YicC-like family protein (BT_2008) in Bacteroides thetaiotaomicron

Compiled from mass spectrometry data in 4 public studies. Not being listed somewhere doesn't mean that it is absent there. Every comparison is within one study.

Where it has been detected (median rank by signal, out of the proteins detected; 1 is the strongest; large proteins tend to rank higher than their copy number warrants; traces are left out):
cultured cells	#520 of 2000 (3 studies, 310 to 520)
cultured cells (Bacteroides thetaiotaomicron with Agathobacter rectalis)	#520 of 2000 (1 study)

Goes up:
egg-white protein vs glucose as sole carbon source — Bacteroides thetaiotaomicron VPI-5482 cultures in minimal medium — 5.5-fold (n=3)
mucin vs glucose as sole carbon source — Bacteroides thetaiotaomicron VPI-5482 cultures in minimal medium — 6-fold (n=3)
soy protein vs glucose as sole carbon source — Bacteroides thetaiotaomicron VPI-5482 cultures in minimal medium — 6.1-fold (n=3)